Mus musculus Capza1 F-actin-capping protein subunit alpha-1 [P47753] (entries 1 to 240 of 481)

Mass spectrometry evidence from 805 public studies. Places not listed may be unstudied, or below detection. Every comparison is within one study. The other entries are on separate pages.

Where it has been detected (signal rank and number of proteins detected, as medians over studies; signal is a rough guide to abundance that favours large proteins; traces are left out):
  spleen T cells	no. 69 of 3300 (1 study)
  kidney glomerulus	no. 110 of 8800 (1 study)
  mast cells	no. 110 of 6600 (1 study)
  γδT17 cells	no. 120 of 6100 (1 study)
  natural killer cells	no. 120 of 4600 (2 studies, 120 to 130)
  naive CD8+ T cells	no. 120 of 4700 (2 studies, 110 to 140)
  Hoxb8-derived macrophages	no. 140 of 5100 (2 studies)
  blood myeloid cells	no. 160 of 6000 (1 study)
  thymus	no. 200 of 7800 (3 studies, 120 to 350)
  Hoxb8-derived neutrophils	no. 150 of 3900 (1 study)
  peritoneal macrophages	no. 230 of 6800 (1 study)
  pancreatic epithelial cells	no. 210 of 5400 (1 study)
  CD8+ T cells	no. 240 of 6500 (15 studies, middle half 190 to 260)
  Th2 cells	no. 260 of 7200 (2 studies, 97 to 410)
  macrophages	no. 230 of 5500 (2 studies, 190 to 260)
  Hoxb8 progenitor cells	no. 210 of 4800 (1 study)
  bone marrow neutrophils	no. 190 of 3700 (4 studies, 89 to 340)
  monocytic MDSCs	no. 140 of 1900 (1 study)
  CD4+ T cells	no. 250 of 6100 (9 studies, middle half 240 to 320)
  late 2-cell embryo	no. 230 of 5200 (2 studies, 200 to 270)
  splenic CD4+ T cells	no. 140 of 1700 (1 study)
  lung neutrophils	no. 220 of 4000 (2 studies, 90 to 340)
  T cells	no. 260 of 5100 (4 studies, 150 to 700)
  immortalized macrophages	no. 210 of 3400 (2 studies, 110 to 320)
  late 1-cell embryo	no. 270 of 5200 (2 studies, 260 to 280)
  induced regulatory T cells	no. 230 of 3800 (1 study)
  activated splenocytes	no. 270 of 5000 (1 study)
  MutuDC cells	no. 310 of 6400 (1 study)
  spinal cord macrophages	no. 360 of 8400 (1 study)
  bone marrow-derived macrophages	no. 240 of 3600 (13 studies, middle half 200 to 540)
  blood progenitor cells	no. 370 of 8300 (1 study)
  activated B cells	no. 380 of 7800 (2 studies, 220 to 530)
  IMG microglial cells	no. 380 of 7700 (2 studies, 280 to 490)
  skeletal muscle endothelial cells	no. 130 of 810 (1 study)
  bone marrow monocytes	no. 300 of 4100 (1 study)
  oocytes and preimplantation embryos	no. 240 of 2600 (1 study)
  cultured microglia	no. 400 of 7000 (1 study)
  leukemia stem cells	no. 370 of 6100 (2 studies, 170 to 570)
  RAW264.7 cells	no. 330 of 4900 (5 studies, 160 to 690)
  naive CD4+ T cells	no. 280 of 3500 (4 studies, 180 to 640)
  spleen B cells	no. 380 of 5900 (2 studies, 200 to 550)
  heart endothelial cells	no. 140 of 820 (1 study)
  AML cells	no. 370 of 5600 (1 study)
  BV-2 cells	no. 380 of 6000 (5 studies, 260 to 780)
  intestinal dendritic cells	no. 120 of 580 (1 study)
  cytotoxic T cells	no. 410 of 6600 (5 studies, 240 to 530)
  preMegE bone marrow progenitors	no. 330 of 4200 (1 study)
  lung endothelial cells	no. 160 of 900 (1 study)
  forearm bone	no. 430 of 6400 (1 study)
  marginal zone B cells	no. 380 of 4900 (1 study)
  Ba/F3 cells	no. 380 of 4900 (3 studies, 380 to 560)
  splenic marginal zone B cells	no. 380 of 4900 (1 study)
  activated T cells	no. 260 of 2300 (1 study)
  pericytes	no. 390 of 5000 (1 study)
  mIMCD-3 cells	no. 390 of 5100 (2 studies, 340 to 450)
  MII oocytes	no. 340 of 3800 (4 studies, 280 to 570)
  gonadal white adipocytes	no. 490 of 7600 (1 study)
  preCFU-E bone marrow progenitors	no. 370 of 4400 (1 study)
  splenic red pulp macrophages	no. 460 of 6400 (1 study)
  lineage-negative bone marrow cells	no. 360 of 4000 (1 study)
  microglia	no. 430 of 5600 (10 studies, middle half 190 to 710)
  calvarial osteoblasts	no. 410 of 4800 (1 study)
  calvaria	no. 400 of 4600 (1 study)
  pre-B cells	no. 320 of 3000 (2 studies, 66 to 580)
  aortic root	no. 290 of 2400 (1 study)
  T-cell blasts	no. 380 of 4100 (1 study)
  nucleus pulposus	no. 400 of 4300 (1 study)
  small cell lung cancer cells	no. 470 of 5700 (1 study)
  spleen	no. 490 of 6100 (13 studies, middle half 150 to 690)
  pelvis	no. 490 of 6100 (1 study)
  liver sinusoidal endothelial cells	no. 510 of 6500 (1 study)
  Pfa1 cells	no. 410 of 4100 (1 study)
  cornea	no. 210 of 1100 (1 study)
  alveolar macrophages	no. 420 of 4000 (1 study)
  thoracic aorta	no. 590 of 7900 (1 study)
  myeloid-derived suppressor cells	no. 120 of 340 (1 study)
  immortalized bone marrow-derived macrophages	no. 450 of 4400 (5 studies, 280 to 730)
  femur	no. 410 of 3700 (2 studies, 300 to 520)
  adipose tissue	no. 550 of 6500 (1 study)
  small intestine	no. 520 of 6000 (2 studies, 430 to 620)
  cardiac outflow tract	no. 540 of 6200 (1 study)
  blastocyst	no. 440 of 4200 (5 studies, 97 to 850)
  bone marrow inflammatory monocytes	no. 560 of 6700 (1 study)
  muscle stem cells	no. 530 of 5900 (2 studies, 500 to 570)
  mammary tumor cells	no. 360 of 2700 (1 study)
  abscess interface (Mus musculus with Staphylococcus aureus)	no. 330 of 2200 (1 study)
  GT1-7 cells	no. 440 of 3700 (1 study)
  preosteoclasts	no. 540 of 5600 (1 study)
  kidney abscess (Mus musculus with Staphylococcus aureus)	no. 340 of 2100 (1 study)
  B cells	no. 590 of 6000 (3 studies, 360 to 640)
  Paneth cells	no. 520 of 4600 (1 study)
  activated CD4+ T cells	no. 520 of 4600 (2 studies, 500 to 540)
  hematopoietic stem cells	no. 300 of 1500 (3 studies, 200 to 540)
  bone marrow pro/pre-B cells	no. 510 of 4200 (1 study)
  morula	no. 390 of 2400 (4 studies, 260 to 720)
  LSK hematopoietic stem and progenitor cells	no. 310 of 1500 (1 study)
  C2C12 cells	no. 620 of 6100 (2 studies, 530 to 710)
  pancreatic cancer cells	no. 680 of 7100 (1 study)
  bone marrow	no. 410 of 2600 (5 studies, 220 to 460)
  BMA3.1A7 cells	no. 600 of 5500 (1 study)
  renal proximal tubule cells	no. 370 of 2000 (1 study)
  mesangial cells	no. 490 of 3500 (1 study)
  hematopoietic progenitor cells	no. 680 of 6600 (1 study)
  glomeruli	no. 820 of 9700 (1 study)
  osteoclasts	no. 490 of 3400 (1 study)
  pluripotent stem cells	no. 700 of 7000 (1 study)
  neuroblastoma tumor	no. 760 of 8200 (2 studies, 520 to 1000)
  peritoneal exudate cells	no. 580 of 4700 (1 study)
  Paneth cells (Mus musculus with Salmonella enterica)	no. 580 of 4600 (1 study)
  Hepa 1-6 cells	no. 670 of 6100 (2 studies, 520 to 810)
  fetal liver HSPCs	no. 520 of 3800 (1 study)
  LM3 cells	no. 650 of 5800 (1 study)
  bronchoalveolar lavage fluid	no. 370 of 1900 (2 studies, 300 to 450)
  jejunum	no. 650 of 5400 (3 studies, 90 to 1000)
  bone marrow-derived macrophages (Mus musculus with Mycobacterium avium)	no. 410 of 2100 (1 study)
  large intestine	no. 760 of 7300 (1 study)
  J774A.1 cells	no. 690 of 5900 (1 study)
  hepatoma cells	no. 840 of 8600 (1 study)
  bone marrow-derived dendritic cells	no. 490 of 2900 (2 studies, 260 to 710)
  liver endothelial cells	no. 580 of 4100 (1 study)
  iKras PDAC cells	no. 650 of 5100 (1 study)
  superior mesenteric artery	no. 450 of 2400 (1 study)
  podocytes	no. 680 of 5500 (2 studies, 600 to 760)
  intestinal organoids	no. 630 of 4600 (3 studies, 590 to 880)
  Pfa1 embryonic fibroblasts	no. 410 of 1900 (1 study)
  cochlea	no. 340 of 1300 (1 study)
  intestinal epithelial cells	no. 810 of 7300 (1 study)
  cortical cultures	no. 620 of 4200 (1 study)
  colonic mucus	no. 370 of 1500 (1 study)
  blood basophils	no. 590 of 3700 (1 study)
  MEF cells	no. 690 of 5100 (1 study)
  orthotopic ovarian tumor	no. 300 of 930 (1 study)
  embryonic fibroblasts	no. 680 of 4800 (26 studies, middle half 470 to 910)
  4-cell embryo	no. 410 of 1700 (4 studies, 280 to 560)
  posterior presomitic mesoderm	no. 850 of 7400 (1 study)
  Neuro-2a cells	no. 720 of 5200 (4 studies, 330 to 1400)
  bEnd.3 cells	no. 730 of 5300 (2 studies, 500 to 950)
  glomerular endothelial cells	no. 630 of 4000 (1 study)
  cortical cultures (Mus musculus with Human alphaherpesvirus 1)	no. 650 of 4100 (1 study)
  C2C12 myoblasts	no. 430 of 1700 (1 study)
  anterior presomitic mesoderm	no. 900 of 7500 (1 study)
  astrocytes	no. 860 of 6800 (2 studies, 220 to 1500)
  embryonic cerebral cortex	no. 820 of 6200 (2 studies, 540 to 1100)
  lung fibroblasts	no. 880 of 7100 (1 study)
  neural stem cells	no. 660 of 4000 (3 studies, 490 to 820)
  lung	no. 770 of 5400 (20 studies, middle half 510 to 1300)
  somites	no. 910 of 7500 (1 study)
  gonadal adipose tissue	no. 840 of 6400 (1 study)
  8-cell embryo	no. 460 of 1900 (4 studies, 310 to 630)
  CT26 cells	no. 480 of 2100 (1 study)
  neural progenitor cells	no. 720 of 4600 (2 studies, 670 to 780)
  cecal contents (microbial community with Mus musculus)	no. 450 of 1800 (1 study)
  peritoneal mast cells	no. 740 of 4700 (1 study)
  colon	no. 620 of 3300 (12 studies, middle half 510 to 850)
  bone marrow myeloid cells	no. 190 of 300 (1 study)
  cecum	no. 710 of 4200 (1 study)
  RIL-175 cells	no. 470 of 1900 (1 study)
  TtT/GF cells	no. 480 of 2000 (1 study)
  small intestine epithelium	no. 710 of 4200 (2 studies, 510 to 910)
  embryonic stem cells	no. 760 of 4900 (23 studies, middle half 650 to 1100)
  stomach	no. 960 of 7700 (3 studies, 790 to 990)
  primary myoblasts	no. 780 of 5000 (2 studies, 520 to 1000)
  visceral adipose tissue	no. 870 of 6300 (2 studies, 660 to 1100)
  Hoxb8-FL cells	no. 560 of 2600 (1 study)
  epididymal white adipose tissue	no. 750 of 4600 (4 studies, 520 to 1500)
  retinal progenitor cells	no. 760 of 4700 (1 study)
  NIH-3T3 cells	no. 750 of 4600 (8 studies, middle half 660 to 1000)
  granulosa cells	no. 630 of 3200 (1 study)
  synovial fluid	no. 490 of 2000 (1 study)
  3T3-L1 adipocytes	no. 610 of 3000 (1 study)
  ovary	no. 950 of 6900 (2 studies, 830 to 1100)
  cancer-associated fibroblasts	no. 860 of 5500 (1 study)
  subcutaneous adipose tissue	no. 920 of 6200 (2 studies, 910 to 930)
  bone marrow stromal cells	no. 330 of 800 (1 study)
  oocytes	no. 540 of 2000 (7 studies, 150 to 990)
  round spermatids	no. 940 of 6100 (2 studies, 650 to 1200)
  C2C12 myotubes	no. 730 of 3700 (4 studies, 230 to 1200)
  NCU10K cells	no. 720 of 3600 (1 study)
  2-cell embryo	no. 520 of 1800 (2 studies, 500 to 550)
  cortical GFP-negative cells	no. 770 of 3900 (2 studies, 610 to 930)
  Renca cells	no. 370 of 920 (1 study)
  1-cell embryo	no. 550 of 2000 (2 studies, 510 to 590)
  head	no. 940 of 5800 (1 study)
  cardiomyocytes	no. 930 of 5500 (3 studies, 470 to 1400)
  aortic arch	no. 560 of 1900 (2 studies, 500 to 610)
  embryo	no. 930 of 5400 (2 studies, 600 to 1300)
  soleus muscle	no. 850 of 4500 (4 studies, 790 to 990)
  cortical thymic epithelial cells	no. 700 of 2900 (1 study)
  hippocampal neurons	no. 1200 of 8000 (1 study)
  fibroblasts	no. 1000 of 6400 (2 studies, 720 to 1400)
  dorsal root ganglion macrophages	no. 570 of 1900 (1 study)
  brainstem	no. 940 of 5000 (2 studies, 620 to 1300)
  lung tumor-derived cells	no. 570 of 1800 (1 study)
  bone marrow-derived dendritic cells (Mus musculus with Murine coronavirus)	no. 700 of 2600 (1 study)
  pulmonary artery smooth muscle cells	no. 660 of 2200 (1 study)
  aorta	no. 840 of 3600 (5 studies, 340 to 890)
  olfactory bulb	no. 850 of 3600 (3 studies, 750 to 1000)
  CLU177 cells	no. 900 of 4100 (1 study)
  E0771 cells	no. 1100 of 6000 (1 study)
  pancreas	no. 1000 of 4800 (4 studies, 590 to 1700)
  neural retina	no. 1100 of 6200 (2 studies, 890 to 1400)
  intestine	no. 1100 of 6000 (4 studies, 350 to 1300)
  inhibitory forebrain neurons	no. 900 of 3800 (1 study)
  dorsal root ganglion	no. 1300 of 7600 (2 studies, 760 to 1800)
  tail tendon	no. 720 of 2300 (1 study)
  lymph node T cells	no. 1300 of 7000 (1 study)
  spinal cord	no. 860 of 3300 (5 studies, 600 to 1900)
  forebrain	no. 1300 of 7600 (1 study)
  lymph node fibroblastic reticular cells	no. 800 of 2800 (1 study)
  nucleus accumbens	no. 1100 of 5400 (1 study)
  colon epithelial cells	no. 1000 of 4700 (5 studies, 530 to 1700)
  tenocytes	no. 1200 of 6200 (1 study)
  cortical neurons	no. 1100 of 5200 (8 studies, middle half 780 to 1800)
  ileum	no. 930 of 3600 (2 studies, 660 to 1200)
  testis	no. 1100 of 4800 (10 studies, middle half 750 to 1600)
  ML-1 cells	no. 1300 of 7000 (1 study)
  muscle	no. 930 of 3500 (2 studies, 480 to 1400)
  forepaw	no. 930 of 3500 (1 study)
  CGR8 cells	no. 1200 of 6000 (1 study)
  kidney medullary cells	no. 1000 of 4200 (1 study)
  skin	no. 820 of 2600 (4 studies, 400 to 1200)
  cortical astrocytes	no. 990 of 3900 (2 studies, 300 to 1700)
  metaphase II oocytes	no. 650 of 1600 (1 study)
  lung tumor	no. 1100 of 5000 (2 studies, 1000 to 1300)
  ileum (Mus musculus with Schistosoma mansoni)	no. 530 of 1100 (1 study)
  distal colon	no. 1300 of 6000 (1 study)
  glomerulus	no. 1100 of 4200 (5 studies, 120 to 2000)
  left ventricle	no. 1200 of 4900 (4 studies, 1000 to 2700)
  brain endothelial cells	no. 920 of 3100 (7 studies, 120 to 2100)
  back skin	no. 1000 of 3600 (1 study)
  pancreatic islets	no. 1300 of 5900 (5 studies, 440 to 1900)
  blood plasma	no. 730 of 1900 (2 studies, 600 to 860)
  neocortex	no. 1200 of 5100 (1 study)
  RAW264.7 cells (Mus musculus with Streptococcus suis)	no. 890 of 2800 (1 study)
  cecal submucosal edema	no. 760 of 2100 (1 study)
  colon epithelium (Mus musculus with Citrobacter rodentium)	no. 1300 of 6300 (1 study)
  skin fibroblasts	no. 1200 of 5400 (1 study)
  colon enterocytes	no. 660 of 1500 (1 study)
  colon tuft cells	no. 490 of 830 (1 study)
  Th17 cells	no. 1200 of 4600 (2 studies, 340 to 2000)